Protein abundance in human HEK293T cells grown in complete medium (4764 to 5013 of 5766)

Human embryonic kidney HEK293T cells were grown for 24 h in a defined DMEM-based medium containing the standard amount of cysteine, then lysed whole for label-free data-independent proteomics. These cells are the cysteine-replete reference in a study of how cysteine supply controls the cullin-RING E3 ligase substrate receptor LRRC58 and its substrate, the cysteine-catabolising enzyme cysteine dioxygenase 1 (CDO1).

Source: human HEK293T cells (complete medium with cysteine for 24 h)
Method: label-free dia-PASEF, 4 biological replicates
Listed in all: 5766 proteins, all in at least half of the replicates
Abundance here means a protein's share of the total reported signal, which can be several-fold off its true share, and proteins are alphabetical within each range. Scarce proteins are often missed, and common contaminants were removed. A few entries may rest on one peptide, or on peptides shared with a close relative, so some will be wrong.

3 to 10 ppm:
symbol,name
AARS2,"Alanine--tRNA ligase, mitochondrial"
ABCC5,ATP-binding cassette sub-family C member 5
ACAA1,"3-ketoacyl-CoA thiolase, peroxisomal"
ADA,Adenosine deaminase
AKR1E2,"1,5-anhydro-D-fructose reductase"
ALDH1A2,Retinal dehydrogenase 2
ANAPC4,Anaphase-promoting complex subunit 4
ANGPTL3,Angiopoietin-related protein 3
AP1S2,AP-1 complex subunit sigma-2
AP2M1,AP-2 complex subunit mu
AP3B1,AP-3 complex subunit beta-1
ARHGAP12,Rho GTPase-activating protein 12
ARHGEF11,Rho guanine nucleotide exchange factor 11
ARLN,Sarcoplasmic/endoplasmic reticulum calcium ATPase regulator ARLN
ATG12,Ubiquitin-like protein ATG12
ATG5,Autophagy protein 5
AXIN1,Axin-1
BET1,BET1 homolog
BMI1,Polycomb complex protein BMI-1
BMP4,Bone morphogenetic protein 4
BRCC3,Lys-63-specific deubiquitinase BRCC36
BRPF1,Peregrin
C11orf68,UPF0696 protein C11orf68
C3orf38,Uncharacterized protein C3orf38
CACUL1,CDK2-associated and cullin domain-containing protein 1
CAMK2D,Calcium/calmodulin-dependent protein kinase type II subunit delta
CASP2,Caspase-2
CBX6,Chromobox protein homolog 6
CCDC34,Coiled-coil domain-containing protein 34
CD109,CD109 antigen
CD302,CD302 antigen
CEBPA,CCAAT/enhancer-binding protein alpha
CHD1L,Chromodomain-helicase-DNA-binding protein 1-like
CHEK2,Serine/threonine-protein kinase Chk2
CHID1,Chitinase domain-containing protein 1
CHM,Rab proteins geranylgeranyltransferase component A 1
CHMP3,Charged multivesicular body protein 3
CHMP4C,Charged multivesicular body protein 4c
CIAO2A,Cytosolic iron-sulfur assembly component 2A
CLCN3,H(+)/Cl(-) exchange transporter 3
CNOT8,CCR4-NOT transcription complex subunit 8
CNTN1,Contactin-1
COASY,Bifunctional coenzyme A synthase
COG2,Conserved oligomeric Golgi complex subunit 2
COG6,Conserved oligomeric Golgi complex subunit 6
COMMD10,COMM domain-containing protein 10
COMMD2,COMM domain-containing protein 2
COMMD5,COMM domain-containing protein 5
CUL5,Cullin-5
CXXC1,CXXC-type zinc finger protein 1
DCAF8,DDB1- and CUL4-associated factor 8
DCAKD,Dephospho-CoA kinase domain-containing protein
DCUN1D1,DCN1-like protein 1
DDX11L8/DDX11,Putative ATP-dependent DNA helicase DDX11-like protein 8
DDX49,Probable ATP-dependent RNA helicase DDX49
DEF6,Differentially expressed in FDCP 6 homolog
DEGS1,Sphingolipid delta(4)-desaturase DES1
DENND1A,DENN domain-containing protein 1A
DMAC2,Distal membrane-arm assembly complex protein 2
DNAJB14,DnaJ homolog subfamily B member 14
DNMBP,Dynamin-binding protein
DPH2,2-(3-amino-3-carboxypropyl)histidine synthase subunit 2
DPP9,Dipeptidyl peptidase 9
DPYSL4,Dihydropyrimidinase-related protein 4
DRG2,Developmentally-regulated GTP-binding protein 2
EDRF1,Erythroid differentiation-related factor 1
ELK1,ETS domain-containing protein Elk-1
EML1,Echinoderm microtubule-associated protein-like 1
EPS8,Epidermal growth factor receptor kinase substrate 8
ERGIC3,Endoplasmic reticulum-Golgi intermediate compartment protein 3
ERI3,ERI1 exoribonuclease 3
ESYT2,Extended synaptotagmin-2
EXOC3,Exocyst complex component 3
EXOC8,Exocyst complex component 8
FAHD1,"Oxaloacetate tautomerase FAHD1, mitochondrial"
FAM76B,Protein FAM76B
FAM8A1,Protein FAM8A1
FAS,Tumor necrosis factor receptor superfamily member 6
GEMIN4,Gem-associated protein 4
GFUS,GDP-L-fucose synthase
GIT1,ARF GTPase-activating protein GIT1
GMEB2,Glucocorticoid modulatory element-binding protein 2
GOLT1B,Vesicle transport protein GOT1B
GPATCH2L,G patch domain-containing protein 2-like
GSK3A,Glycogen synthase kinase-3 alpha
GTF2H2C/GTF2H2,General transcription factor IIH subunit 2-like protein
HDAC6,Protein deacetylase HDAC6
HIF1AN,Hypoxia-inducible factor 1-alpha inhibitor
HOXA5,Homeobox protein Hox-A5
HSPA12A,Heat shock 70 kDa protein 12A
IL6ST,Interleukin-6 receptor subunit beta
INO80D,INO80 complex subunit D
ITCH,E3 ubiquitin-protein ligase Itchy homolog
KANSL1,KAT8 regulatory NSL complex subunit 1
KANSL3,KAT8 regulatory NSL complex subunit 3
KAT5,Histone acetyltransferase KAT5
KCTD15,BTB/POZ domain-containing protein KCTD15
KLF12,Krueppel-like factor 12
KLHL9/KLHL13,Kelch-like protein 9
KRTCAP2,Dolichyl-diphosphooligosaccharide--protein glycosyltransferase subunit KCP2
L1RE1,LINE-1 retrotransposable element ORF1 protein
LCA5,Lebercilin
LIMS1,LIM and senescent cell antigen-like-containing domain protein 1
LIN54,Protein lin-54 homolog
LRRC1,Leucine-rich repeat-containing protein 1
LRSAM1,E3 ubiquitin-protein ligase LRSAM1
MAF,Transcription factor Maf
MAGI3,"Membrane-associated guanylate kinase, WW and PDZ domain-containing protein 3"
MAMLD1,Mastermind-like domain-containing protein 1
MAN1A2,"Mannosyl-oligosaccharide 1,2-alpha-mannosidase IB"
MED18,Mediator of RNA polymerase II transcription subunit 18
MED20,Mediator of RNA polymerase II transcription subunit 20
MED25,Mediator of RNA polymerase II transcription subunit 25
MERTK,Tyrosine-protein kinase Mer
MEX3A,RNA-binding protein MEX3A
MFF,Mitochondrial fission factor
MFSD8,Major facilitator superfamily domain-containing protein 8
MGAT2,"Alpha-1,6-mannosyl-glycoprotein 2-beta-N-acetylglucosaminyltransferase"
MINK1,Misshapen-like kinase 1
MMP24OS,Protein MMP24OS
MORC2,ATPase MORC2
MOV10,Helicase MOV-10
MPG,DNA-3-methyladenine glycosylase
MRPL11,Large ribosomal subunit protein uL11m
MRPL13,Large ribosomal subunit protein uL13m
MRPL35,Large ribosomal subunit protein bL35m
MRPL39,Large ribosomal subunit protein mL39
MRPL45,Large ribosomal subunit protein mL45
MRPS10,Small ribosomal subunit protein uS10m
MSRA,Mitochondrial peptide methionine sulfoxide reductase
MTA1,Metastasis-associated protein MTA1
MTR,Methionine synthase
MTX1,Metaxin-1
MYO1D,Unconventional myosin-Id
N4BP1,NEDD4-binding protein 1
N4BP2L2,NEDD4-binding protein 2-like 2
NAF1,H/ACA ribonucleoprotein complex non-core subunit NAF1
NDUFB4,NADH dehydrogenase [ubiquinone] 1 beta subcomplex subunit 4
NDUFS7,"NADH dehydrogenase [ubiquinone] iron-sulfur protein 7, mitochondrial"
NEDD4L,E3 ubiquitin-protein ligase NEDD4-like
NEU1,Sialidase-1
NGDN,Neuroguidin
NLE1,Notchless protein homolog 1
NMT2,Glycylpeptide N-tetradecanoyltransferase 2
NQO2,Ribosyldihydronicotinamide dehydrogenase [quinone]
NT5C3B,7-methylguanosine phosphate-specific 5'-nucleotidase
NUP188,Nucleoporin NUP188
OCC1,Overexpressed in colon carcinoma 1 protein
PARVA,Alpha-parvin
PCDH10,Protocadherin-10
PCYOX1L,Prenylcysteine oxidase 1-like
PLEKHG2,Pleckstrin homology domain-containing family G member 2
PLEKHO2,Pleckstrin homology domain-containing family O member 2
POLB,DNA polymerase beta
POLD2,DNA polymerase delta subunit 2
PPIP5K2,Inositol hexakisphosphate and diphosphoinositol-pentakisphosphate kinase 2
PPP1R21,Protein phosphatase 1 regulatory subunit 21
PPT2,Lysosomal thioesterase PPT2
PREB,Guanine nucleotide-exchange factor SEC12
PRIM1,DNA primase small subunit
PRKD2,Serine/threonine-protein kinase D2
PUDP,Pseudouridine-5'-phosphatase
PUS1,Pseudouridylate synthase 1 homolog
R3HDM2,R3H domain-containing protein 2
RAB23,Ras-related protein Rab-23
RAB5B,Ras-related protein Rab-5B
RAB8B,Ras-related protein Rab-8B
RABGAP1L,Rab GTPase-activating protein 1-like
RALB,Ras-related protein Ral-B
RASSF7,Ras association domain-containing protein 7
RCHY1,RING finger and CHY zinc finger domain-containing protein 1
RDH11,Retinol dehydrogenase 11
RHOXF1P3,Rhox homeobox family member 1 pseudogene 3
RIOK3,Serine/threonine-protein kinase RIO3
RIOX2,Ribosomal oxygenase 2
RITA1,RBPJ-interacting and tubulin-associated protein 1
RPS6KB1,Ribosomal protein S6 kinase beta-1
RSU1,Ras suppressor protein 1
RTCA,RNA 3'-terminal phosphate cyclase
RTL10,Protein Bop
SCO1,"Protein SCO1 homolog, mitochondrial"
SCRN3,Secernin-3
SEC23B,Protein transport protein Sec23B
SENP3,Sentrin-specific protease 3
SFN,14-3-3 protein sigma
SGPL1,Sphingosine-1-phosphate lyase 1
SHROOM1,Protein Shroom1
SHROOM3,Protein Shroom3
SIK3,Serine/threonine-protein kinase SIK3
SIPA1L2,Signal-induced proliferation-associated 1-like protein 2
SIPA1L3,Signal-induced proliferation-associated 1-like protein 3
SLC25A13,"Electrogenic aspartate/glutamate antiporter SLC25A13, mitochondrial"
SLC37A3,Sugar phosphate exchanger 3
SLC38A9,Neutral amino acid transporter 9
SLC39A8,Metal cation symporter ZIP8
SLC9A1,Sodium/hydrogen exchanger 1
SMAD4,Mothers against decapentaplegic homolog 4
SMG9,Nonsense-mediated mRNA decay factor SMG9
SMOC1,SPARC-related modular calcium-binding protein 1
SNTB1,Beta-1-syntrophin
SNX16,Sorting nexin-16
SOX12,Transcription factor SOX-12
SPRTN,DNA-dependent metalloprotease SPRTN
SPRY1,Protein sprouty homolog 1
SREK1IP1,Protein SREK1IP1
STX16,Syntaxin-16
STX17,Syntaxin-17
STXBP3,Syntaxin-binding protein 3
SUN1,SUN domain-containing protein 1
SUN2,SUN domain-containing protein 2
SUZ12,Polycomb protein SUZ12
TAF9,Transcription initiation factor TFIID subunit 9
TDP1,Tyrosyl-DNA phosphodiesterase 1
TDP2,Tyrosyl-DNA phosphodiesterase 2
TDRKH,Tudor and KH domain-containing protein
TENM3,Teneurin-3
TEPSIN,AP-4 complex accessory subunit Tepsin
TEX2,Testis-expressed protein 2
TGIF2,Homeobox protein TGIF2
TIMMDC1,"Complex I assembly factor TIMMDC1, mitochondrial"
TKFC,Triokinase/FMN cyclase
TOR1A,Torsin-1A
TOR2A,Torsin-2A
TPM2,Tropomyosin beta chain
TPMT,Thiopurine S-methyltransferase
TPRKB,EKC/KEOPS complex subunit TPRKB
TRAPPC4,Trafficking protein particle complex subunit 4
TRIM47,E3 ubiquitin-protein ligase TRIM47
TSEN54,tRNA-splicing endonuclease subunit Sen54
TSR1,Pre-rRNA-processing protein TSR1 homolog
TTI2,TELO2-interacting protein 2
TUBGCP6,Gamma-tubulin complex component 6
TXNDC15,Thioredoxin domain-containing protein 15
TXNL4A,Thioredoxin-like protein 4A
UBIAD1,UbiA prenyltransferase domain-containing protein 1
UBN1,Ubinuclein-1
UTP14C,U3 small nucleolar RNA-associated protein 14 homolog C
VPS26B,Vacuolar protein sorting-associated protein 26B
WDR46,WD repeat-containing protein 46
WDR82,WD repeat-containing protein 82
WIPI2,WD repeat domain phosphoinositide-interacting protein 2
WLS,Protein wntless homolog
XRN1,5'-3' exoribonuclease 1
YRDC,Threonylcarbamoyl-AMP synthase
YY1AP1,YY1-associated protein 1
ZMYM5,Zinc finger MYM-type protein 5
ZNF446,Zinc finger protein 446
ZNF524,Zinc finger protein 524
ZNF76,Zinc finger protein 76
ZWILCH,Protein zwilch homolog